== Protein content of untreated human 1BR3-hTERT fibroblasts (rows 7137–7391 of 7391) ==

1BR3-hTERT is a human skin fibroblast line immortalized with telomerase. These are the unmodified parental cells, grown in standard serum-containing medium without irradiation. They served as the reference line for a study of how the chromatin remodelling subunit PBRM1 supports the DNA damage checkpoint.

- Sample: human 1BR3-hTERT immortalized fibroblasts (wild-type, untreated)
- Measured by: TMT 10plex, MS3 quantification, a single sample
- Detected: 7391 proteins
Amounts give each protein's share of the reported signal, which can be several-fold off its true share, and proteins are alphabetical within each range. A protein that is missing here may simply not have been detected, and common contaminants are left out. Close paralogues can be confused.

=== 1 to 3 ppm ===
gene	protein
ABCA1	Phospholipid-transporting ATPase ABCA1
ABL2	Tyrosine-protein kinase ABL2
ACADS	Short-chain specific acyl-CoA dehydrogenase, mitochondrial
ADGRL2	Adhesion G protein-coupled receptor L2
AGAP1	Arf-GAP with GTPase, ANK repeat and PH domain-containing protein 1
AGO4	Protein argonaute-4
AK4	Adenylate kinase 4, mitochondrial
ALKBH1	Nucleic acid dioxygenase ALKBH1
ALKBH7	Alpha-ketoglutarate-dependent dioxygenase alkB homolog 7, mitochondrial
AMBRA1	Activating molecule in BECN1-regulated autophagy protein 1
AMDHD1	Probable imidazolonepropionase
ASH1L	Histone-lysine N-methyltransferase ASH1L
ATAD2B	ATPase family AAA domain-containing protein 2B
ATF1	Cyclic AMP-dependent transcription factor ATF-1
ATG14	Beclin 1-associated autophagy-related key regulator
ATL1	Atlastin-1
ATP2B3	Plasma membrane calcium-transporting ATPase 3
B3GNT9	UDP-GlcNAc:betaGal beta-1,3-N-acetylglucosaminyltransferase 9
BGN	Biglycan
BLOC1S4	Biogenesis of lysosome-related organelles complex 1 subunit 4
BLTP3A	Bridge-like lipid transfer protein family member 3A
BRF1	Transcription factor IIIB 90 kDa subunit
BRWD1	Bromodomain and WD repeat-containing protein 1
BSN	Protein bassoon
BTBD9	BTB/POZ domain-containing protein 9
BTN3A1	Butyrophilin subfamily 3 member A1
C6orf47	Uncharacterized protein C6orf47
CA5B	Carbonic anhydrase 5B, mitochondrial
CBLB	E3 ubiquitin-protein ligase CBL-B
CCDC117	Coiled-coil domain-containing protein 117
CCND3	G1/S-specific cyclin-D3
CCNI	Cyclin-I
CDK19	Cyclin-dependent kinase 19
CDR2	Cerebellar degeneration-related protein 2
CENPP	Centromere protein P
CEP57	Centrosomal protein of 57 kDa
CFH	Complement factor H
CHD6	Chromodomain-helicase-DNA-binding protein 6
CIBAR1	CBY1-interacting BAR domain-containing protein 1
CLTCL1	Clathrin heavy chain 2
CNOT6	CCR4-NOT transcription complex subunit 6
CNTRL	Centriolin
COA8	Cytochrome c oxidase assembly factor 8
COLGALT2	Procollagen galactosyltransferase 2
COMTD1	Catechol O-methyltransferase domain-containing protein 1
COQ10B	Coenzyme Q-binding protein COQ10 homolog B, mitochondrial
CRCP	DNA-directed RNA polymerase III subunit RPC9
CREB3L2	Cyclic AMP-responsive element-binding protein 3-like protein 2
CSNK1G3	Casein kinase I isoform gamma-3
CTBS	Di-N-acetylchitobiase
CTDSPL	CTD small phosphatase-like protein
CTNNA2	Catenin alpha-2
CTNNBIP1	Beta-catenin-interacting protein 1
CYHR1	Cysteine and histidine-rich protein 1
CYRIA	CYFIP-related Rac1 interactor A
DDR1	Epithelial discoidin domain-containing receptor 1
DDX60L	Probable ATP-dependent RNA helicase DDX60-like
DEF8	Differentially expressed in FDCP 8 homolog
DHDDS	Dehydrodolichyl diphosphate synthase complex subunit DHDDS
DMPK	Myotonin-protein kinase
DOCK6	Dedicator of cytokinesis protein 6
DPF1	Zinc finger protein neuro-d4
EAF1	ELL-associated factor 1
EBF1	Transcription factor COE1
EEPD1	Endonuclease/exonuclease/phosphatase family domain-containing protein 1
ELMO1	Engulfment and cell motility protein 1
EMILIN2	EMILIN-2
ENPEP	Glutamyl aminopeptidase
EPHB3	Ephrin type-B receptor 3
ERO1B	ERO1-like protein beta
EZH1	Histone-lysine N-methyltransferase EZH1
FABP3	Fatty acid-binding protein, heart
FBXO17	F-box only protein 17
FIGNL1	Fidgetin-like protein 1
FOXG1	Forkhead box protein G1
FOXP1	Forkhead box protein P1
FPGT	Fucose-1-phosphate guanylyltransferase
FRMD3	FERM domain-containing protein 3
FRS2	Fibroblast growth factor receptor substrate 2
FZR1	Fizzy-related protein homolog
GCAT	2-amino-3-ketobutyrate coenzyme A ligase, mitochondrial
GFAP	Glial fibrillary acidic protein
GFOD2	Glucose-fructose oxidoreductase domain-containing protein 2
GFPT2	Glutamine--fructose-6-phosphate aminotransferase [isomerizing] 2
GLI3	Transcriptional activator GLI3
GLMP	Glycosylated lysosomal membrane protein
GMIP	GEM-interacting protein
GMPR	GMP reductase 1
GPBP1L1	Vasculin-like protein 1
GSTM5	Glutathione S-transferase Mu 5
GUCD1	Protein GUCD1
HBP1	HMG box-containing protein 1
HOXA7	Homeobox protein Hox-A7
HSPA1L	Heat shock 70 kDa protein 1-like
HSPA6	Heat shock 70 kDa protein 6
HSPB2	Heat shock protein beta-2
HSPB6	Heat shock protein beta-6
HTRA1	Serine protease HTRA1
IFITM2	Interferon-induced transmembrane protein 2
IFT22	Intraflagellar transport protein 22 homolog
IQSEC2	IQ motif and SEC7 domain-containing protein 2
ITGB2	Integrin beta-2
JOSD1	Josephin-1
KAT5	Histone acetyltransferase KAT5
KCNQ5	Potassium voltage-gated channel subfamily KQT member 5
KCTD17	BTB/POZ domain-containing protein KCTD17
KDELR1	ER lumen protein-retaining receptor 1
KDELR2	ER lumen protein-retaining receptor 2
KIAA1549	UPF0606 protein KIAA1549
KIFC3	Kinesin-like protein KIFC3
KIRREL3	Kin of IRRE-like protein 3
KLHL12	Kelch-like protein 12
KLHL26	Kelch-like protein 26
KMT2D	Histone-lysine N-methyltransferase 2D
KPTN	KICSTOR complex protein kaptin
LATS2	Serine/threonine-protein kinase LATS2
LRP11	Low-density lipoprotein receptor-related protein 11
MAP1LC3A	Microtubule-associated protein 1 light chain 3 alpha
MBOAT2	Membrane-bound glycerophospholipid O-acyltransferase 2
MED30	Mediator of RNA polymerase II transcription subunit 30
MEX3D	RNA-binding protein MEX3D
MFAP5	Microfibrillar-associated protein 5
MFSD14A	Hippocampus abundant transcript 1 protein
MGRN1	E3 ubiquitin-protein ligase MGRN1
MID2	Probable E3 ubiquitin-protein ligase MID2
MINDY1	Ubiquitin carboxyl-terminal hydrolase MINDY-1
MRAS	Ras-related protein M-Ras
MRGPRF	Mas-related G-protein coupled receptor member F
MTFMT	Methionyl-tRNA formyltransferase, mitochondrial
MTHFR	Methylenetetrahydrofolate reductase (NADPH)
MYL12B	Myosin regulatory light chain 12B
MYSM1	Deubiquitinase MYSM1
NAB1	NGFI-A-binding protein 1
NCOA6	Nuclear receptor coactivator 6
NCOA7	Nuclear receptor coactivator 7
NFE2L1	Endoplasmic reticulum membrane sensor NFE2L1
NFIA	Nuclear factor 1 A-type
NIPA1	Magnesium transporter NIPA1
NOMO2	BOS complex subunit NOMO2
NUDT12	NAD-capped RNA hydrolase NUDT12
P2RX4	P2X purinoceptor 4
PAQR7	Membrane progestin receptor alpha
PATZ1	POZ-, AT hook-, and zinc finger-containing protein 1
PBX2	Pre-B-cell leukemia transcription factor 2
PCGF5	Polycomb group RING finger protein 5
PDE6D	Retinal rod rhodopsin-sensitive cGMP 3',5'-cyclic phosphodiesterase subunit delta
PDGFC	Platelet-derived growth factor C
PHC1	Polyhomeotic-like protein 1
PLSCR4	Phospholipid scramblase 4
PLXNA3	Plexin-A3
PLXND1	Plexin-D1
POT1	Protection of telomeres protein 1
POTEF	POTE ankyrin domain family member F
PRAG1	Inactive tyrosine-protein kinase PRAG1
PRKAG2	5'-AMP-activated protein kinase subunit gamma-2
PRR14	Proline-rich protein 14
PRSS12	Neurotrypsin
PRUNE1	Exopolyphosphatase PRUNE1
PSRC1	Proline/serine-rich coiled-coil protein 1
PYGM	Glycogen phosphorylase, muscle form
R3HCC1L	Coiled-coil domain-containing protein R3HCC1L
RCBTB1	RCC1 and BTB domain-containing protein 1
RFXANK	DNA-binding protein RFXANK
RGL1	Ral guanine nucleotide dissociation stimulator-like 1
RGMB	Repulsive guidance molecule B
RGS3	Regulator of G-protein signaling 3
RIC1	Guanine nucleotide exchange factor subunit RIC1
RILPL2	RILP-like protein 2
RIPK3	Receptor-interacting serine/threonine-protein kinase 3
RPGRIP1L	Protein fantom
RSBN1	Lysine-specific demethylase 9
RXYLT1	Ribitol-5-phosphate xylosyltransferase 1
S100A3	Protein S100-A3
SENP8	Sentrin-specific protease 8
SERPINI1	Neuroserpin
SFT2D3	Vesicle transport protein SFT2C
SIDT2	SID1 transmembrane family member 2
SIRT5	NAD-dependent protein deacylase sirtuin-5, mitochondrial
SLC23A2	Solute carrier family 23 member 2
SLC26A11	Sodium-independent sulfate anion transporter
SLC26A2	Sulfate transporter
SLC30A4	Probable proton-coupled zinc antiporter SLC30A4
SLC36A1	Proton-coupled amino acid transporter 1
SLC38A5	Sodium-coupled neutral amino acid transporter 5
SLC39A1	Zinc transporter ZIP1
SNX13	Sorting nexin-13
SOD3	Extracellular superoxide dismutase [Cu-Zn]
SPTLC3	Serine palmitoyltransferase 3
SRF	Serum response factor
TBPL1	TATA box-binding protein-like 1
TENT2	Poly(A) RNA polymerase GLD2
TIMP1	Metalloproteinase inhibitor 1
TINF2	TERF1-interacting nuclear factor 2
TLE1	Transducin-like enhancer protein 1
TM7SF2	Delta(14)-sterol reductase TM7SF2
TMEM68	DGAT1/2-independent enzyme synthesizing storage lipids
TNFAIP1	BTB/POZ domain-containing adapter for CUL3-mediated RhoA degradation protein 2
TNFAIP8L1	Tumor necrosis factor alpha-induced protein 8-like protein 1
TRMT44	Probable tRNA (uracil-O(2)-)-methyltransferase
TTC39B	Tetratricopeptide repeat protein 39B
TUBA8	Tubulin alpha-8 chain
TUBB1	Tubulin beta-1 chain
UCKL1	Uridine-cytidine kinase-like 1
ULK1	Serine/threonine-protein kinase ULK1
UNC119	Protein unc-119 homolog A
VPS13B	Intermembrane lipid transfer protein VPS13B
VPS9D1	VPS9 domain-containing protein 1
WDR19	WD repeat-containing protein 19
WHAMM	WASP homolog-associated protein with actin, membranes and microtubules
WIPI2	WD repeat domain phosphoinositide-interacting protein 2
YIPF1	Protein YIPF1
ZBTB33	Transcriptional regulator Kaiso
ZC3H10	Zinc finger CCCH domain-containing protein 10
ZDHHC8	Palmitoyltransferase ZDHHC8
ZNF277	Zinc finger protein 277
ZNF292	Zinc finger protein 292
ZNF771	Zinc finger protein 771

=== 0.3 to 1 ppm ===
gene	protein_name
ACYP1	Acylphosphatase-1
ADARB1	Double-stranded RNA-specific editase 1
AKR1C1	Aldo-keto reductase family 1 member C1
ATN1	Atrophin-1
C1R	Complement C1r subcomponent
CARD16	Caspase recruitment domain-containing protein 16
CEP170P1	Cep170-like protein
COX11	Cytochrome c oxidase assembly protein COX11, mitochondrial
DEPTOR	DEP domain-containing mTOR-interacting protein
DOP1A	Protein DOP1A
FAM20C	Extracellular serine/threonine protein kinase FAM20C
FERRY3	Ferry endosomal RAB5 effector complex subunit 3
FNIP1	Folliculin-interacting protein 1
GPC6	Glypican-6
IDS	Iduronate 2-sulfatase
IFIH1	Interferon-induced helicase C domain-containing protein 1
KIF21B	Kinesin-like protein KIF21B
MCRIP2	MAPK regulated corepressor interacting protein 2
MEST	Mesoderm-specific transcript homolog protein
MOSPD3	Motile sperm domain-containing protein 3
MTMR4	Phosphatidylinositol-3,5-bisphosphate 3-phosphatase MTMR4
MYH4	Myosin-4
NAALADL2	Inactive N-acetylated-alpha-linked acidic dipeptidase-like protein 2
NMES1	Normal mucosa of esophagus-specific gene 1 protein
PANK2	Pantothenate kinase 2, mitochondrial
PAPPA	Pappalysin-1
PCMTD1	Protein-L-isoaspartate O-methyltransferase domain-containing protein 1
PI4KAP2	Putative phosphatidylinositol 4-kinase alpha-like protein P2
PSG5	Pregnancy-specific beta-1-glycoprotein 5
RAB6B	Ras-related protein Rab-6B
RARG	Retinoic acid receptor gamma
RREB1	Ras-responsive element-binding protein 1
STC1	Stanniocalcin-1
TANGO2	Transport and Golgi organization protein 2 homolog
TBL1X	F-box-like/WD repeat-containing protein TBL1X
TNRC18	Trinucleotide repeat-containing gene 18 protein
TRIM13	E3 ubiquitin-protein ligase TRIM13
TRPC4AP	Short transient receptor potential channel 4-associated protein